Polar metabolites in cerebellum versus cerebral cortex of aged C57BL/6N mice

Cerebellum and cerebral cortex were dissected from perfused 92-week-old wild-type C57BL/6N mice of both sexes. Polar metabolites were measured by HILIC mass spectrometry in positive mode. The cerebellum is a hindbrain structure with its own cell composition, dominated by granule neurons, whereas the cortex receives dense cholinergic and some dopaminergic input from the basal forebrain and midbrain.

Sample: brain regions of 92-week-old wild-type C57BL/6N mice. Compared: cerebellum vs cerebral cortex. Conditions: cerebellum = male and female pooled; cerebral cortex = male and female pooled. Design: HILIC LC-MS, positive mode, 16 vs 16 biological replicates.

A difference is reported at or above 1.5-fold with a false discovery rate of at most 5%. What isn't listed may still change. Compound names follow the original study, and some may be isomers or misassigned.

Of 211 compounds tested, 19 were higher and 13 lower in “cerebellum” than in “cerebral cortex”.

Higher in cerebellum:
Name,Fold change,Same direction in
Sphingosine 1-phosphate,27-fold,16/16
Hexose phosphate,6.6-fold,16/16
Ergothioneine,3.1-fold,16/16
gamma-Glutamylleucine,3.1-fold,16/16
Malonylcarnitine,2.8-fold,16/16
N-Acetylaspartylglutamic acid,2.6-fold,16/16
CAR 3:0,2.2-fold,16/16
Pantothenic acid,2.1-fold,16/16
4-Aminobenzoic acid,2-fold,15/16
UMP,2-fold,14/16
Carnitine,2-fold,16/16
IMP,1.9-fold,14/16
Ser-Lys,1.9-fold,15/16
Stachydrine,1.9-fold,16/16
Ser-Arg,1.9-fold,16/16
N6-Methyllysine,1.8-fold,16/16
CMP,1.6-fold,16/16
Citrulline,1.6-fold,16/16
4-Guanidinobutyric acid,1.5-fold,16/16

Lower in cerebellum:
Compound,Fold change,Same direction in
3-Methoxytyramine,56-fold,16/16
N-Acetylneuraminic acid,20-fold,16/16
CAR 6:0,9-fold,12/16
3'-Sialyl-N-acetyllactosamine,8.1-fold,16/16
Acetylcholine,4.2-fold,16/16
NAD+,3.2-fold,16/16
Xanthine,2.8-fold,15/16
Methylhistamine,2.2-fold,16/16
Histamine,2.2-fold,15/16
Phosphoethanolamine,2-fold,16/16
Homoarginine,2-fold,16/16
Gln-Ala,1.9-fold,14/16
3-Carboxypropyl trimethylammonium,1.5-fold,15/16

Acetylcholine is lower in cerebellum, in line with its sparse cholinergic innervation. The dopamine metabolite 3-methoxytyramine is barely detected there. N-acetylaspartylglutamate is higher in cerebellum. Labile metabolites such as hexose phosphate, IMP and NAD+ may partly reflect differences in handling time between regions, because the regions were dissected one after another.